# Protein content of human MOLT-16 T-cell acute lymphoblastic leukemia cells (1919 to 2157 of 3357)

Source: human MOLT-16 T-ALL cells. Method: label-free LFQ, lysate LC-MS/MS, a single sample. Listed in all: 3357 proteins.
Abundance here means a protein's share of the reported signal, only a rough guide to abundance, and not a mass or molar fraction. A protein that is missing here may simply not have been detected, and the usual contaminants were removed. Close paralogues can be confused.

1919. RPL7L1 – Ribosomal protein uL30-like — 32 ppm
1920. CUTA – Protein CutA — 32 ppm
1921. ADISSP – Adipose-secreted signaling protein — 32 ppm
1922. RPAP3 – RNA polymerase II-associated protein 3 — 32 ppm
1923. CFAP20 – Cilia- and flagella-associated protein 20 — 32 ppm
1924. CISD2 – CDGSH iron-sulfur domain-containing protein 2 — 32 ppm
1925. YTHDF3 – YTH domain-containing family protein 3 — 31 ppm
1926. ZC3HAV1L – Zinc finger CCCH-type antiviral protein 1-like — 31 ppm
1927. BRD3/BRDT – Bromodomain-containing protein 3 — 31 ppm
1928. WTAP – Pre-mRNA-splicing regulator WTAP — 31 ppm
1929. EXOSC3 – Exosome complex component RRP40 — 31 ppm
1930. POGZ – Pogo transposable element with ZNF domain — 31 ppm
1931. ZPR1 – Zinc finger protein ZPR1 — 31 ppm
1932. HEXIM1 – Protein HEXIM1 — 31 ppm
1933. OGA – Protein O-GlcNAcase — 31 ppm
1934. MRPL15 – Large ribosomal subunit protein uL15m — 31 ppm
1935. CLPX – ATP-dependent clpX-like chaperone, mitochondrial — 31 ppm
1936. POLR1C – DNA-directed RNA polymerases I and III subunit RPAC1 — 31 ppm
1937. TRAF3IP3 – TRAF3-interacting JNK-activating modulator — 31 ppm
1938. LSS – Lanosterol synthase — 31 ppm
1939. CLTB – Clathrin light chain B — 31 ppm
1940. DPM1 – Dolichol-phosphate mannosyltransferase subunit 1 — 31 ppm
1941. MORF4L1 – Mortality factor 4-like protein 1 — 31 ppm
1942. CBL – E3 ubiquitin-protein ligase CBL — 31 ppm
1943. ARHGEF7 – Rho guanine nucleotide exchange factor 7 — 31 ppm
1944. GYG1 – Glycogenin-1 — 31 ppm
1945. ZMYM3 – Zinc finger MYM-type protein 3 — 30 ppm
1946. KRI1 – Protein KRI1 homolog — 30 ppm
1947. ATG3 – Ubiquitin-like-conjugating enzyme ATG3 — 30 ppm
1948. TRNT1 – CCA tRNA nucleotidyltransferase 1, mitochondrial — 30 ppm
1949. EMD – Emerin — 30 ppm
1950. CDKN2AIP – CDKN2A-interacting protein — 30 ppm
1951. UBE3A – Ubiquitin-protein ligase E3A — 30 ppm
1952. GBF1 – Golgi-specific brefeldin A-resistance guanine nucleotide exchange factor 1 — 30 ppm
1953. SIT1 – Signaling threshold-regulating transmembrane adapter 1 — 30 ppm
1954. RRP1 – Ribosomal RNA processing protein 1 homolog A — 30 ppm
1955. ARL8B – ADP-ribosylation factor-like protein 8B — 30 ppm
1956. POLR2E – DNA-directed RNA polymerases I, II, and III subunit RPABC1 — 30 ppm
1957. TIMM8B – Mitochondrial import inner membrane translocase subunit Tim8 B — 30 ppm
1958. CCDC12 – Coiled-coil domain-containing protein 12 — 30 ppm
1959. THOC1 – THO complex subunit 1 — 30 ppm
1960. GNPNAT1 – Glucosamine 6-phosphate N-acetyltransferase — 30 ppm
1961. TIA1 – Cytotoxic granule associated RNA binding protein TIA1 — 30 ppm
1962. NOL9 – Polynucleotide 5'-hydroxyl-kinase NOL9 — 30 ppm
1963. PSMF1 – Proteasome inhibitor PI31 subunit — 30 ppm
1964. RAB3GAP1 – Rab3 GTPase-activating protein catalytic subunit — 30 ppm
1965. RELA – Transcription factor p65 — 29 ppm
1966. SCAF8 – SR-related and CTD-associated factor 8 — 29 ppm
1967. PPIG – Peptidyl-prolyl cis-trans isomerase G — 29 ppm
1968. LEO1 – RNA polymerase-associated protein LEO1 — 29 ppm
1969. THOC6 – THO complex subunit 6 — 29 ppm
1970. AAMP – Angio-associated migratory cell protein — 29 ppm
1971. TRGC2/TRGC1 – T cell receptor gamma constant 2 — 29 ppm
1972. MOB4 – MOB-like protein phocein — 29 ppm
1973. AK3 – GTP:AMP phosphotransferase AK3, mitochondrial — 29 ppm
1974. VPS26B – Vacuolar protein sorting-associated protein 26B — 29 ppm
1975. HGS – Hepatocyte growth factor-regulated tyrosine kinase substrate — 29 ppm
1976. RRP9 – U3 small nucleolar RNA-interacting protein 2 — 29 ppm
1977. SRSF4 – Serine/arginine-rich splicing factor 4 — 29 ppm
1978. SLC4A1AP – Kanadaptin — 29 ppm
1979. TM9SF4 – Transmembrane 9 superfamily member 4 — 29 ppm
1980. PAIP2 – Polyadenylate-binding protein-interacting protein 2 — 29 ppm
1981. SCO1 – Protein SCO1 homolog, mitochondrial — 29 ppm
1982. NOP14 – Nucleolar protein 14 — 29 ppm
1983. UBA7 – Ubiquitin-like modifier-activating enzyme 7 — 29 ppm
1984. EXOSC4 – Exosome complex component RRP41 — 29 ppm
1985. GTPBP1 – GTP-binding protein 1 — 29 ppm
1986. WNK1/WNK4 – Serine/threonine-protein kinase WNK1 — 29 ppm
1987. NELFA – Negative elongation factor A — 29 ppm
1988. CSNK1A1/CSNK1A1L – Casein kinase I isoform alpha — 29 ppm
1989. GCLC – Glutamate--cysteine ligase catalytic subunit — 29 ppm
1990. XAB2 – Pre-mRNA-splicing factor SYF1 — 29 ppm
1991. RAB18 – Ras-related protein Rab-18 — 29 ppm
1992. CWF19L1 – CWF19-like protein 1 — 29 ppm
1993. POLR1A – DNA-directed RNA polymerase I subunit RPA1 — 29 ppm
1994. TMED4 – Transmembrane emp24 domain-containing protein 4 — 29 ppm
1995. ABHD17B – Alpha/beta hydrolase domain-containing protein 17B — 29 ppm
1996. TMEM263 – Transmembrane protein 263 — 29 ppm
1997. MMUT – Methylmalonyl-CoA mutase, mitochondrial — 29 ppm
1998. ATP5MF – ATP synthase F(0) complex subunit f, mitochondrial — 29 ppm
1999. MRPL37 – Large ribosomal subunit protein mL37 — 29 ppm
2000. EPS15 – Epidermal growth factor receptor substrate 15 — 28 ppm
2001. NUDT1 – Oxidized purine nucleoside triphosphate hydrolase — 28 ppm
2002. MRE11 – Double-strand break repair protein MRE11 — 28 ppm
2003. NCK1 – SH2/SH3 adapter protein NCK1 — 28 ppm
2004. CSTF3 – Cleavage stimulation factor subunit 3 — 28 ppm
2005. TK1 – Thymidine kinase, cytosolic — 28 ppm
2006. ALDH5A1 – Succinate-semialdehyde dehydrogenase, mitochondrial — 28 ppm
2007. NUP58 – Nucleoporin p58/p45 — 28 ppm
2008. ZC3H14 – Zinc finger CCCH domain-containing protein 14 — 28 ppm
2009. PGRMC2 – Membrane-associated progesterone receptor component 2 — 28 ppm
2010. MRPS27 – Small ribosomal subunit protein mS27 — 28 ppm
2011. GIGYF2 – GRB10-interacting GYF protein 2 — 28 ppm
2012. SUN2 – SUN domain-containing protein 2 — 28 ppm
2013. GID8 – Glucose-induced degradation protein 8 homolog — 28 ppm
2014. CGGBP1 – CGG triplet repeat-binding protein 1 — 28 ppm
2015. CNPY3 – Protein canopy homolog 3 — 28 ppm
2016. PAF1 – RNA polymerase II-associated factor 1 homolog — 28 ppm
2017. SREK1 – Splicing regulatory glutamine/lysine-rich protein 1 — 28 ppm
2018. CD99 – CD99 antigen — 28 ppm
2019. PDXDC1/PDXDC2P – Pyridoxal-dependent decarboxylase domain-containing protein 1 — 28 ppm
2020. CDC20 – Cell division cycle protein 20 homolog — 28 ppm
2021. VAMP8 – Vesicle-associated membrane protein 8 — 28 ppm
2022. CEBPZ – CCAAT/enhancer-binding protein zeta — 28 ppm
2023. EZH2 – Histone-lysine N-methyltransferase EZH2 — 28 ppm
2024. DCTN4 – Dynactin subunit 4 — 28 ppm
2025. IL2RG – Cytokine receptor common subunit gamma — 28 ppm
2026. NOB1 – RNA-binding protein NOB1 — 28 ppm
2027. GEMIN4 – Gem-associated protein 4 — 28 ppm
2028. USP47 – Ubiquitin carboxyl-terminal hydrolase 47 — 28 ppm
2029. CPT2 – Carnitine O-palmitoyltransferase 2, mitochondrial — 28 ppm
2030. NDC80 – Kinetochore protein NDC80 homolog — 27 ppm
2031. CHMP5 – Charged multivesicular body protein 5 — 27 ppm
2032. VAMP3 – Vesicle-associated membrane protein 3 — 27 ppm
2033. PRIM1 – DNA primase small subunit — 27 ppm
2034. APIP – Methylthioribulose-1-phosphate dehydratase — 27 ppm
2035. PHPT1 – 14 kDa phosphohistidine phosphatase — 27 ppm
2036. TPD52L2 – Tumor protein D54 — 27 ppm
2037. LAS1L – Ribosomal biogenesis protein LAS1L — 27 ppm
2038. SEC23A – Protein transport protein Sec23A — 27 ppm
2039. MAK16 – Protein MAK16 homolog — 27 ppm
2040. PTCD3 – Small ribosomal subunit protein mS39 — 27 ppm
2041. SPCS3 – Signal peptidase complex subunit 3 — 27 ppm
2042. PCID2 – PCI domain-containing protein 2 — 27 ppm
2043. RRS1 – Ribosome biogenesis regulatory protein homolog — 27 ppm
2044. ARF5 – ADP-ribosylation factor 5 — 27 ppm
2045. ANKRD44 – Serine/threonine-protein phosphatase 6 regulatory ankyrin repeat subunit B — 27 ppm
2046. CIAO2B – Cytosolic iron-sulfur assembly component 2B — 27 ppm
2047. HDHD5 – Haloacid dehalogenase-like hydrolase domain-containing 5 — 27 ppm
2048. DERA – Deoxyribose-phosphate aldolase — 27 ppm
2049. MAP2K6 – Dual specificity mitogen-activated protein kinase kinase 6 — 27 ppm
2050. BIRC6/MIEF2 – Dual E2 ubiquitin-conjugating enzyme/E3 ubiquitin-protein ligase BIRC6 — 27 ppm
2051. ARIH1 – E3 ubiquitin-protein ligase ARIH1 — 27 ppm
2052. ASCC1 – Activating signal cointegrator 1 complex subunit 1 — 27 ppm
2053. MRPS7 – Small ribosomal subunit protein uS7m — 27 ppm
2054. RALA – Ras-related protein Ral-A — 27 ppm
2055. SEC24D – Protein transport protein Sec24D — 27 ppm
2056. ARFGAP2 – ADP-ribosylation factor GTPase-activating protein 2 — 27 ppm
2057. NDUFA10 – NADH dehydrogenase [ubiquinone] 1 alpha subcomplex subunit 10, mitochondrial — 27 ppm
2058. AK4 – Adenylate kinase 4, mitochondrial — 27 ppm
2059. PYHIN1 – Pyrin and HIN domain-containing protein 1 — 27 ppm
2060. BAZ1A – Bromodomain adjacent to zinc finger domain protein 1A — 27 ppm
2061. PITPNA – Phosphatidylinositol transfer protein alpha isoform — 27 ppm
2062. POLR2C – DNA-directed RNA polymerase II subunit RPB3 — 27 ppm
2063. RPS6KA1 – Ribosomal protein S6 kinase alpha-1 — 27 ppm
2064. TRIM24 – Transcription intermediary factor 1-alpha — 27 ppm
2065. SLC2A1 – Solute carrier family 2, facilitated glucose transporter member 1 — 26 ppm
2066. AACS – Acetoacetyl-CoA synthetase — 26 ppm
2067. CSTF2 – Cleavage stimulation factor subunit 2 — 26 ppm
2068. SKIC3 – Superkiller complex protein 3 — 26 ppm
2069. NUDT3 – Diphosphoinositol polyphosphate phosphohydrolase 1 — 26 ppm
2070. NCBP2 – Nuclear cap-binding protein subunit 2 — 26 ppm
2071. CAMK2G – Calcium/calmodulin-dependent protein kinase type II subunit gamma — 26 ppm
2072. EED – Polycomb protein EED — 26 ppm
2073. ATP6V1D – V-type proton ATPase subunit D — 26 ppm
2074. CRNKL1 – Crooked neck-like protein 1 — 26 ppm
2075. COLGALT1 – Procollagen galactosyltransferase 1 — 26 ppm
2076. GNG2 – Guanine nucleotide-binding protein G(I)/G(S)/G(O) subunit gamma-2 — 26 ppm
2077. CD48 – CD48 antigen — 26 ppm
2078. DR1 – Protein Dr1 — 26 ppm
2079. APBB1IP – Amyloid beta A4 precursor protein-binding family B member 1-interacting protein — 26 ppm
2080. EXOSC5 – Exosome complex component RRP46 — 26 ppm
2081. RNF2 – E3 ubiquitin-protein ligase RING2 — 26 ppm
2082. NIF3L1 – NIF3-like protein 1 — 26 ppm
2083. GLRX5 – Glutaredoxin-related protein 5, mitochondrial — 26 ppm
2084. BCKDHA – 2-oxoisovalerate dehydrogenase subunit alpha, mitochondrial — 26 ppm
2085. AARSD1 – Alanyl-tRNA editing protein Aarsd1 — 26 ppm
2086. GTF3C1 – General transcription factor 3C polypeptide 1 — 26 ppm
2087. KPNA6 – Importin subunit alpha-7 — 26 ppm
2088. LACTB2 – Endoribonuclease LACTB2 — 26 ppm
2089. UROD – Uroporphyrinogen decarboxylase — 26 ppm
2090. LSM14B – Protein LSM14 homolog B — 26 ppm
2091. PRKACA/PRKACG – cAMP-dependent protein kinase catalytic subunit alpha — 26 ppm
2092. WDR70 – WD repeat-containing protein 70 — 26 ppm
2093. STRN – Striatin — 26 ppm
2094. RPRD2 – Regulation of nuclear pre-mRNA domain-containing protein 2 — 25 ppm
2095. CTBP2 – C-terminal-binding protein 2 — 25 ppm
2096. PPHLN1 – Periphilin-1 — 25 ppm
2097. NDUFV2 – NADH dehydrogenase [ubiquinone] flavoprotein 2, mitochondrial — 25 ppm
2098. FNTA – Protein farnesyltransferase/geranylgeranyltransferase type-1 subunit alpha — 25 ppm
2099. ATP6V1C1 – V-type proton ATPase subunit C 1 — 25 ppm
2100. IGF2BP3 – Insulin-like growth factor 2 mRNA-binding protein 3 — 25 ppm
2101. UTP14A/UTP14C – U3 small nucleolar RNA-associated protein 14 homolog A — 25 ppm
2102. ANKRD28 – Serine/threonine-protein phosphatase 6 regulatory ankyrin repeat subunit A — 25 ppm
2103. PYCR1 – Pyrroline-5-carboxylate reductase 1, mitochondrial — 25 ppm
2104. CHAMP1 – Chromosome alignment-maintaining phosphoprotein 1 — 25 ppm
2105. YKT6 – Synaptobrevin homolog YKT6 — 25 ppm
2106. FTO – Alpha-ketoglutarate-dependent dioxygenase FTO — 25 ppm
2107. PRIM2 – DNA primase large subunit — 25 ppm
2108. ACOT13 – Acyl-coenzyme A thioesterase 13 — 25 ppm
2109. GPX4 – Phospholipid hydroperoxide glutathione peroxidase GPX4 — 25 ppm
2110. ISOC1 – Isochorismatase domain-containing protein 1 — 25 ppm
2111. CTDSPL2 – CTD small phosphatase-like protein 2 — 25 ppm
2112. TRIP13 – Pachytene checkpoint protein 2 homolog — 25 ppm
2113. MAPKAPK3/TSSK3/PRKY/… – MAP kinase-activated protein kinase 3 — 25 ppm
2114. PTRH2 – Peptidyl-tRNA hydrolase 2, mitochondrial — 25 ppm
2115. PARVG – Gamma-parvin — 25 ppm
2116. PUM1 – Pumilio homolog 1 — 25 ppm
2117. CDK5RAP3 – CDK5 regulatory subunit-associated protein 3 — 25 ppm
2118. VAPB – Vesicle-associated membrane protein-associated protein B/C — 25 ppm
2119. ATP13A1 – Endoplasmic reticulum transmembrane helix translocase — 25 ppm
2120. POLR1F – DNA-directed RNA polymerase I subunit RPA43 — 24 ppm
2121. FAF1 – FAS-associated factor 1 — 24 ppm
2122. SLC25A12 – Electrogenic aspartate/glutamate antiporter SLC25A12, mitochondrial — 24 ppm
2123. FAM107B – Protein FAM107B — 24 ppm
2124. IVNS1ABP – Influenza virus NS1A-binding protein — 24 ppm
2125. UAP1L1 – UDP-N-acetylhexosamine pyrophosphorylase-like protein 1 — 24 ppm
2126. ENO2 – Gamma-enolase — 24 ppm
2127. THOC5 – THO complex subunit 5 — 24 ppm
2128. UBQLN2 – Ubiquilin-2 — 24 ppm
2129. NAPG – Gamma-soluble NSF attachment protein — 24 ppm
2130. TBCE – Tubulin-specific chaperone E — 24 ppm
2131. EXOSC9 – Exosome complex component RRP45 — 24 ppm
2132. MAD2L1 – Mitotic spindle assembly checkpoint protein MAD2A — 24 ppm
2133. MRFAP1 – MORF4 family-associated protein 1 — 24 ppm
2134. PPP3R1 – Calcineurin subunit B type 1 — 24 ppm
2135. PIH1D1 – PIH1 domain-containing protein 1 — 24 ppm
2136. DCTN3 – Dynactin subunit 3 — 24 ppm
2137. EIF2B4 – Translation initiation factor eIF2B subunit delta — 24 ppm
2138. GNS – N-acetylglucosamine-6-sulfatase — 24 ppm
2139. AAAS – Aladin — 24 ppm
2140. SPAG9/MAPK8IP3 – C-Jun-amino-terminal kinase-interacting protein 4 — 24 ppm
2141. LARP4 – La-related protein 4 — 24 ppm
2142. MRPL45 – Large ribosomal subunit protein mL45 — 24 ppm
2143. CHD1L – Chromodomain-helicase-DNA-binding protein 1-like — 24 ppm
2144. CHLSN – Protein cholesin — 24 ppm
2145. DCAF7 – DDB1- and CUL4-associated factor 7 — 24 ppm
2146. TBC1D15 – TBC1 domain family member 15 — 24 ppm
2147. GGH – Gamma-glutamyl hydrolase — 24 ppm
2148. ANKHD1 – Ankyrin repeat and KH domain-containing protein 1 — 24 ppm
2149. DDX49 – Probable ATP-dependent RNA helicase DDX49 — 24 ppm
2150. TRMT1L – tRNA (guanine(27)-N(2))-dimethyltransferase — 24 ppm
2151. TTC4 – Tetratricopeptide repeat protein 4 — 23 ppm
2152. POLD3 – DNA polymerase delta subunit 3 — 23 ppm
2153. ARHGAP15 – Rho GTPase-activating protein 15 — 23 ppm
2154. ATP6V1H – V-type proton ATPase subunit H — 23 ppm
2155. FAM50A/FAM50B – Protein FAM50A — 23 ppm
2156. GLB1/GLB1L – Beta-galactosidase — 23 ppm
2157. EHMT1 – Histone-lysine N-methyltransferase EHMT1 — 23 ppm